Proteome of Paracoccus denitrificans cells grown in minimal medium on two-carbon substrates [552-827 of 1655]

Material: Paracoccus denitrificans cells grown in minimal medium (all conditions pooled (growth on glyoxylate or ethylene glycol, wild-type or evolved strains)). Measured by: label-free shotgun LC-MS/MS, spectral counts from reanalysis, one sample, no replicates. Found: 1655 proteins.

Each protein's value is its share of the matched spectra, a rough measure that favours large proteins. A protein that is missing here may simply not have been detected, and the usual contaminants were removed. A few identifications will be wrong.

| gene name | description | abundance (ppm) |
| --- | --- | --- |
| nuoB | NADH-quinone oxidoreductase subunit B | 520 |
| pth | Peptidyl-tRNA hydrolase | 520 |
| Pden_2264 | Glutathione S-transferase, N-terminal domain | 520 |
| Pden_4500 | ADP/GDP-polyphosphate phosphotransferase | 490 |
| Pden_4484 | DNA repair protein RecN | 490 |
| Pden_2672 | Aminotransferase | 490 |
| Pden_2009 | Sulfotransferase | 490 |
| Pden_0863 | phosphoenolpyruvate--protein phosphotransferase | 490 |
| Pden_0810 | Extracellular solute-binding protein, family 5 | 490 |
| Pden_0036 | NlpA lipoprotein | 490 |
| Pden_1551 | DUF481 domain-containing protein | 490 |
| Pden_0859 | Cold-shock DNA-binding protein family | 490 |
| Pden_2756 | Thioredoxin peroxidase | 490 |
| Pden_0180 | Aldehyde dehydrogenase | 490 |
| aroA | 3-phosphoshikimate 1-carboxyvinyltransferase | 490 |
| Pden_2605 | Lipopolysaccharide export system ATP-binding protein LptB | 490 |
| Pden_2004 | Potassium binding protein Kbp | 490 |
| bhcR | HTH-type transcriptional regulator BhcR | 490 |
| Pden_2684 | DUF2853 family protein | 490 |
| Pden_2764 | DUF3576 domain-containing protein | 490 |
| Pden_0016 | S-(hydroxymethyl)glutathione dehydrogenase | 490 |
| Pden_2348 | aminomethyltransferase | 490 |
| rsmH | Ribosomal RNA small subunit methyltransferase H | 490 |
| Pden_3260 | aldehyde dehydrogenase (NAD(+)) | 490 |
| Pden_2925 | Iron-sulfur cluster binding protein | 490 |
| Pden_2850 | Nucleotide-binding protein Pden_2850 | 490 |
| Pden_2034 | Toluene tolerance family protein | 490 |
| Pden_1809 | prephenate dehydratase | 490 |
| Pden_1720 | Malonyl-CoA decarboxylase | 490 |
| rplU | Large ribosomal subunit protein bL21 | 490 |
| hemE | Uroporphyrinogen decarboxylase | 490 |
| ugpC | sn-glycerol-3-phosphate import ATP-binding protein UgpC | 490 |
| Pden_0947 | Quaternary amine transport ATP-binding protein | 490 |
| Pden_0037 | UBA/THIF-type NAD/FAD binding protein | 490 |
| Pden_2407 | Mur ligase, middle domain protein | 490 |
| Pden_0020 | Pyrrolo-quinoline quinone | 490 |
| Pden_0503 | Ribose ABC transporter ATP-binding protein / fructose ABC transporter ATP-binding protein / mannose ABC transporter ATP-binding protein | 470 |
| fghA | S-formylglutathione hydrolase | 470 |
| Pden_1927 | DUF4177 domain-containing protein | 470 |
| Pden_2885 | Serine acetyltransferase | 470 |
| purD | Phosphoribosylamine--glycine ligase | 470 |
| Pden_3655 | Glycosyl transferase, group 1 | 470 |
| Pden_2321 | ornithine decarboxylase | 470 |
| ispG | 4-hydroxy-3-methylbut-2-en-1-yl diphosphate synthase (flavodoxin) | 470 |
| Pden_0960 | Polyhydroxyalkonate synthesis repressor, PhaR | 470 |
| Pden_0518 | Superoxide dismutase | 470 |
| Pden_4552 | Na+/solute symporter | 470 |
| ychF | Ribosome-binding ATPase YchF | 470 |
| Pden_1255 | Short-chain dehydrogenase/reductase SDR | 470 |
| Pden_0088 | Flagellin modification protein FlmD | 470 |
| trpE | Anthranilate synthase component 1 | 470 |
| Pden_1528 | GmrSD restriction endonucleases N-terminal domain-containing protein | 470 |
| pal | Peptidoglycan-associated lipoprotein | 470 |
| Pden_3826 | RNA methyltransferase, TrmH family, group 3 | 470 |
| Pden_4135 | YjbF family lipoprotein | 470 |
| Pden_0572 | Succinate dehydrogenase iron-sulfur subunit | 470 |
| secY | Protein translocase subunit SecY | 470 |
| Pden_3877 | Uncharacterized peroxidase-related enzyme | 470 |
| ilvA | L-threonine dehydratase | 470 |
| Pden_2269 | Alcohol dehydrogenase, zinc-binding domain protein | 470 |
| Pden_1526 | Helicase domain protein | 470 |
| Pden_4128 | histidine kinase | 470 |
| Pden_1901 | ABC transporter related protein | 470 |
| kdsA | 2-dehydro-3-deoxyphosphooctonate aldolase | 470 |
| Pden_0610 | Amidohydrolase | 470 |
| Pden_3216 | Tartronate semialdehyde reductase | 440 |
| pheS | Phenylalanine--tRNA ligase alpha subunit | 440 |
| Pden_1680 | Oxidoreductase domain protein | 440 |
| Pden_0723 | HlyC/CorC family transporter | 440 |
| ubiE | Ubiquinone/menaquinone biosynthesis C-methyltransferase UbiE | 440 |
| Pden_2866 | Transcriptional regulator, MerR family | 440 |
| Pden_2349 | Short-chain dehydrogenase/reductase SDR | 440 |
| Pden_0956 | Palmitoyl-protein thioesterase ABHD10, mitochondrial | 440 |
| glmU | Bifunctional protein GlmU | 440 |
| Pden_2225 | Propionyl-CoA synthetase | 440 |
| minC | Probable septum site-determining protein MinC | 440 |
| Pden_4758 | 3-methyl-2-oxobutanoate dehydrogenase (2-methylpropanoyl-transferring) | 440 |
| Pden_4592 | Uncharacterized peroxidase-related enzyme | 440 |
| Pden_5025 | Glycerol-3-phosphate cytidylyltransferase | 440 |
| Pden_2002 | Lipid A ABC exporter family, fused ATPase and inner membrane subunits | 440 |
| Pden_4995 | Transcriptional regulator, GntR family | 440 |
| Pden_2469 | Carbohydrate ABC transporter ATP-binding protein, CUT1 family | 440 |
| Pden_1978 | Periplasmic binding protein/LacI transcriptional regulator | 440 |
| rsmA | Ribosomal RNA small subunit methyltransferase A | 440 |
| Pden_0720 | NADH:flavin oxidoreductase/NADH oxidase | 440 |
| Pden_4477 | Putative signal-transduction protein with CBS domains | 440 |
| murD | UDP-N-acetylmuramoylalanine--D-glutamate ligase | 440 |
| glnD | Bifunctional uridylyltransferase/uridylyl-removing enzyme | 440 |
| map | Methionine aminopeptidase | 440 |
| Pden_4256 | Transcriptional regulator, LysR family | 440 |
| Pden_1798 | Sulfate ABC transporter, periplasmic sulfate-binding protein | 440 |
| Pden_1107 | Alcohol dehydrogenase GroES domain protein | 440 |
| lpxA | Acyl-[acyl-carrier-protein]--UDP-N-acetylglucosamine O-acyltransferase | 440 |
| Pden_0424 | Tetratricopeptide TPR_2 repeat protein | 440 |
| Pden_1940 | FAD dependent oxidoreductase | 440 |
| Pden_0073 | Cobyrinic acid a,c-diamide synthase | 410 |
| Pden_0881 | Putative phosphohistidine phosphatase, SixA | 410 |
| carA | Carbamoyl phosphate synthase small chain | 410 |
| pyrC | Dihydroorotase | 410 |
| murG | UDP-N-acetylglucosamine--N-acetylmuramyl-(pentapeptide) pyrophosphoryl-undecaprenol N-acetylglucosamine transferase | 410 |
| Pden_4683 | 3-oxoacid CoA-transferase, A subunit | 410 |
| rpmD | Large ribosomal subunit protein uL30 | 410 |
| Pden_0533 | Sugar transferase | 410 |
| Pden_4211 | Cation/acetate symporter ActP | 410 |
| Pden_0527 | Nucleoside ABC transporter ATP-binding protein | 410 |
| tyrS | Tyrosine--tRNA ligase | 410 |
| Pden_1770 | Malonyl CoA-acyl carrier protein transacylase | 410 |
| Pden_3966 | FeS assembly ATPase SufC | 410 |
| Pden_2822 | Response regulator receiver protein | 410 |
| fmt | Methionyl-tRNA formyltransferase | 410 |
| Pden_4373 | TonB-dependent siderophore receptor | 410 |
| upp | Uracil phosphoribosyltransferase | 410 |
| Pden_2906 | 3-sulfinopropanoyl-CoA desulfinase | 410 |
| rlmE | Ribosomal RNA large subunit methyltransferase E | 410 |
| Pden_4760 | Dihydrolipoyl dehydrogenase | 410 |
| proB | Glutamate 5-kinase | 410 |
| Pden_2752 | Transcriptional regulator, GntR family | 410 |
| rnr | Ribonuclease R | 410 |
| Pden_1366 | Uncharacterized protein | 410 |
| Pden_1197 | NADH:flavin oxidoreductase/NADH oxidase | 410 |
| Pden_2145 | DNA polymerase III, delta prime subunit | 410 |
| Pden_2078 | Uncharacterized protein | 410 |
| Pden_0823 | Circularly permuted ATP-grasp type 2 domain-containing protein | 410 |
| Pden_1404 | OmpA/MotB domain protein | 410 |
| Pden_2410 | Mur ligase | 410 |
| Pden_4142 | Pseudouridine synthase | 410 |
| Pden_2089 | PD-(D/E)XK motif protein | 410 |
| Pden_4658 | Extracellular solute-binding protein, family 1 | 410 |
| Pden_2757 | Glycosyl transferase, family 25 | 410 |
| Pden_4295 | DNA 3'-5' helicase | 390 |
| Pden_4431 | L-aspartate oxidase | 390 |
| cysS | Cysteine--tRNA ligase | 390 |
| Pden_0528 | Nucleoside-binding protein | 390 |
| Pden_0795 | L-glutamate ABC transporter membrane protein / L-asparagine ABC transporter membrane protein / L-glutamine ABC transporter membrane protein / L-aspartate ABC transporter membrane protein | 390 |
| Pden_3248 | Regulatory protein, IclR | 390 |
| Pden_1762 | DNA polymerase III subunit alpha | 390 |
| Pden_2673 | DNA translocase FtsK | 390 |
| glgB | 1,4-alpha-glucan branching enzyme GlgB | 390 |
| Pden_2016 | Cell division protein FtsX | 390 |
| Pden_2659 | Murein endopeptidase, Metallo peptidase, MEROPS family M74 | 390 |
| Pden_4238 | Putative transcriptional regulator, Crp/Fnr family | 390 |
| Pden_4398 | FAD linked oxidase domain protein | 390 |
| Pden_0560 | Hemolysin-type calcium-binding region | 390 |
| Pden_2580 | Allergen V5/Tpx-1 family protein | 390 |
| Pden_3229 | FAS1-like dehydratase domain-containing protein | 390 |
| Pden_2950 | DUF2927 domain-containing protein | 390 |
| purK | N5-carboxyaminoimidazole ribonucleotide synthase | 390 |
| Pden_0911 | Penicillin amidase, Cysteine peptidase, MEROPS family C59 | 390 |
| Pden_0954 | Cold-shock DNA-binding protein family | 390 |
| nusB | Transcription antitermination protein NusB | 390 |
| rpmB | Large ribosomal subunit protein bL28 | 390 |
| murC | UDP-N-acetylmuramate--L-alanine ligase | 390 |
| Pden_3633 | Isovaleryl-CoA dehydrogenase, mitochondrial | 390 |
| Pden_2884 | Dihydroorotate dehydrogenase (quinone) | 390 |
| Pden_2560 | Enoyl-CoA hydratase/isomerase | 390 |
| gpmI | 2,3-bisphosphoglycerate-independent phosphoglycerate mutase | 390 |
| aroC | Chorismate synthase | 390 |
| Pden_3841 | Helicase domain protein | 390 |
| Pden_2929 | Pyruvate dehydrogenase complex repressor | 360 |
| Pden_4867 | Dihydrodipicolinate synthase | 360 |
| Pden_0878 | MOSC domain containing protein | 360 |
| Pden_1417 | Sec translocon accessory complex subunit YajC | 360 |
| Pden_2839 | DUF306 domain-containing protein | 360 |
| rpiA | Ribose-5-phosphate isomerase A | 360 |
| Pden_1938 | Cytochrome c oxidase subunit 1 | 360 |
| Pden_4923 | Transcriptional regulator, IclR family | 360 |
| Pden_1712 | Glucose-methanol-choline oxidoreductase | 360 |
| nadE | Glutamine-dependent NAD(+) synthetase | 360 |
| Pden_0834 | Glycosyl transferase, WecB/TagA/CpsF family | 360 |
| Pden_2943 | RND efflux system, outer membrane lipoprotein, NodT family | 360 |
| Pden_2472 | Probable sugar-binding periplasmic protein | 360 |
| cysQ | 3'(2'),5'-bisphosphate nucleotidase CysQ | 360 |
| betI | HTH-type transcriptional regulator BetI | 360 |
| Pden_0730 | ABC transporter related protein | 360 |
| hutU | Urocanate hydratase | 360 |
| trmB | tRNA (guanine-N(7)-)-methyltransferase | 360 |
| Pden_1046 | Transcriptional regulator, LacI family | 360 |
| Pden_1679 | Xylose isomerase domain protein TIM barrel | 360 |
| Pden_0939 | Aspartate ammonia-lyase | 360 |
| Pden_0639 | YcjX family protein | 360 |
| Pden_0323 | Biotin carboxyl carrier protein / biotin carboxylase | 360 |
| Pden_3206 | Transcriptional regulator, GntR family | 360 |
| Pden_2707 | Leucyl aminopeptidase | 360 |
| era | GTPase Era | 360 |
| fabH | Beta-ketoacyl-[acyl-carrier-protein] synthase III | 360 |
| Pden_0188 | Regulatory protein, IclR | 360 |
| Pden_5067 | Transcriptional regulator, GntR family | 360 |
| Pden_2431 | LAO/AO transport system ATPase | 340 |
| Pden_0664 | TRAP transporter solute receptor, TAXI family | 340 |
| Pden_4350 | Periplasmic glucan biosynthesis protein, MdoG | 340 |
| Pden_3422 | aspartate transaminase | 340 |
| Pden_2687 | Peptidase U62, modulator of DNA gyrase | 340 |
| Pden_1792 | Ribonuclease | 340 |
| frr | Ribosome-recycling factor | 340 |
| Pden_2324 | FAD-dependent pyridine nucleotide-disulfide oxidoreductase | 340 |
| Pden_1981 | GCN5-related N-acetyltransferase | 340 |
| Pden_0845 | ATPases involved in chromosome partitioning-like protein | 340 |
| Pden_2172 | Peptidase M48, Ste24p | 340 |
| Pden_2180 | GCN5-related N-acetyltransferase | 340 |
| Pden_2354 | Two component transcriptional regulator, LuxR family | 340 |
| Pden_4366 | DEAD/DEAH box helicase domain protein | 340 |
| ligA | DNA ligase | 340 |
| Pden_3637 | Propionyl-CoA carboxylase | 340 |
| Pden_4071 | NADPH-dependent FMN reductase | 340 |
| secF | Protein-export membrane protein SecF | 340 |
| Pden_0427 | Uncharacterized protein | 340 |
| Pden_1894 | Outer membrane protein assembly factor BamE domain-containing protein | 340 |
| Pden_2773 | Glycosyl transferase, group 1 | 340 |
| Pden_2478 | Putative transcriptional regulator, Crp/Fnr family | 340 |
| gshB | Glutathione synthetase | 340 |
| lpxK | Tetraacyldisaccharide 4'-kinase | 340 |
| Pden_1954 | SAM-dependent methyltransferase | 340 |
| Pden_0808 | Colicin import membrane protein | 340 |
| mscL | Large-conductance mechanosensitive channel | 340 |
| ihfB | Integration host factor subunit beta | 340 |
| Pden_0577 | Excalibur calcium-binding domain-containing protein | 340 |
| Pden_2593 | YlxR domain-containing protein | 340 |
| Pden_4397 | Glycolate oxidase iron-sulfur subunit | 340 |
| Pden_4314 | Peptidase M16 domain protein | 340 |
| Pden_0516 | Sarcosine oxidase, gamma subunit | 340 |
| Pden_3928 | Amino acid/amide ABC transporter membrane protein 2, HAAT family | 340 |
| ihfA | Integration host factor subunit alpha | 340 |
| Pden_2870 | Acetyl-CoA acetyltransferase | 340 |
| Pden_3824 | CoA-binding domain protein | 340 |
| Pden_0169 | Regulatory protein, IclR | 340 |
| Pden_0548 | ATPase associated with various cellular activities, AAA_5 | 340 |
| Pden_1234 | Capsule polysaccharide export protein-like protein | 340 |
| Pden_2305 | Ubiquinol-cytochrome c reductase iron-sulfur subunit | 340 |
| Pden_4502 | ABC polyamine transporter, periplasmic substrate-binding protein | 310 |
| folD2 | Bifunctional protein FolD 2 | 310 |
| Pden_1905 | Probable transcriptional regulatory protein Pden_1905 | 310 |
| Pden_2289 | Glutathione S-transferase, N-terminal domain | 310 |
| Pden_0034 | ABC transporter related protein | 310 |
| Pden_4042 | DUF3422 domain-containing protein | 310 |
| Pden_3794 | Cupin type-2 domain-containing protein | 310 |
| psd | Phosphatidylserine decarboxylase proenzyme | 310 |
| Pden_4797 | Amino acid/amide ABC transporter substrate-binding protein, HAAT family | 310 |
| Pden_4412 | glutaryl-CoA dehydrogenase (ETF) | 310 |
| Pden_3657 | DUF4440 domain-containing protein | 310 |
| Pden_0448 | Carbon-nitrogen hydrolase family protein | 310 |
| Pden_0844 | Glycosyl transferase, family 2 | 310 |
| Pden_4038 | mannose-1-phosphate guanylyltransferase | 310 |
| Pden_0567 | Succinate dehydrogenase cytochrome b556 subunit | 310 |
| ftsY | Signal recognition particle receptor FtsY | 310 |
| murB | UDP-N-acetylenolpyruvoylglucosamine reductase | 310 |
| Pden_3944 | Transcriptional regulator, GntR family | 310 |
| Pden_3588 | Amidohydrolase | 310 |
| Pden_3586 | Transglutaminase domain protein | 310 |
| Pden_2268 | RpsU-divergently transcribed protein | 310 |
| Pden_0046 | Two component transcriptional regulator, winged helix family | 310 |
| Pden_4685 | Secretion protein HlyD family protein | 310 |
| Pden_3897 | Deoxyribose-phosphate aldolase | 310 |
| Pden_3652 | ABC transporter related protein | 310 |
| Pden_2192 | Glycosyl transferase, group 1 | 310 |
| lysA | Diaminopimelate decarboxylase | 310 |
| Pden_1327 | Binding-protein-dependent transport systems inner membrane component | 310 |
| Pden_4759 | Dihydrolipoamide acetyltransferase component of pyruvate dehydrogenase complex | 310 |
| Pden_5035 | Cobyrinic acid a,c-diamide synthase | 310 |
| Pden_2671 | Amidase | 310 |
| Pden_2670 | 2-octaprenyl-3-methyl-6-methoxy-1,4-benzoquinol hydroxylase / 2-octaprenyl-6-methoxyphenol hydroxylase | 310 |
| Pden_2195 | Hydroxypyruvate reductase | 310 |
| Pden_1534 | Filamentation induced by cAMP protein Fic | 310 |
| Pden_1408 | prephenate dehydrogenase | 310 |
| Pden_4553 | Cyclic nucleotide-binding protein | 310 |
| Pden_3639 | 3-methylcrotonoyl-CoA carboxylase, alpha subunit | 310 |
| Pden_0790 | Pseudouridine synthase | 310 |
| Pden_0943 | Bifunctional protein PutA | 310 |
| Pden_1757 | Serine-type D-Ala-D-Ala carboxypeptidase | 310 |
| Pden_4630 | Transcriptional regulator, TetR family | 310 |
| mraZ | Transcriptional regulator MraZ | 310 |
| Pden_2255 | D-galactarate dehydratase | 310 |
| Pden_2307 | Cytochrome c1 | 310 |
| Pden_2927 | L-lactate permease | 280 |
| Pden_1810 | SRPBCC family protein | 280 |
| ctaA | Heme A synthase | 280 |
| Pden_3419 | Short-chain dehydrogenase/reductase SDR | 280 |